## Occluding lesion versus smooth muscle layer in a human Moyamoya intracranial artery

In Moyamoya disease, intracranial arteries are progressively narrowed by tissue that builds up inside the vessel. Laser capture microdissection was used to separately collect this occluding tissue and the vascular smooth muscle layer of the artery wall from brain sections of one patient, and their proteins were compared. One idea under test is that smooth muscle cells switch from a contractile to a proliferative, matrix-producing state and migrate into the lumen.

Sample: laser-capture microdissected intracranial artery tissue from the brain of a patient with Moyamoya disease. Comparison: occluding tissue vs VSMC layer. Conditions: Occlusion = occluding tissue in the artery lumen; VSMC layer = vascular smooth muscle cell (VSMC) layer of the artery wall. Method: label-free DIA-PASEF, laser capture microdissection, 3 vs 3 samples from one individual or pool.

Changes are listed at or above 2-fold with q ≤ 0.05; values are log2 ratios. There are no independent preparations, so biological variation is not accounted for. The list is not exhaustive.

Of 408 proteins compared, none was higher and 1 lower in “Occlusion” than in “VSMC layer”.

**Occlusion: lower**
DES, Desmin [P17661]	-4.0, 3/3 agree, q=0.01

Desmin, an intermediate filament typical of contractile smooth muscle, is much lower in the occluding tissue than in the muscle layer. This fits a loss of the contractile phenotype in the lesion, but could also reflect a different mix of cell types there, including invading immune cells. Both regions come from a single patient.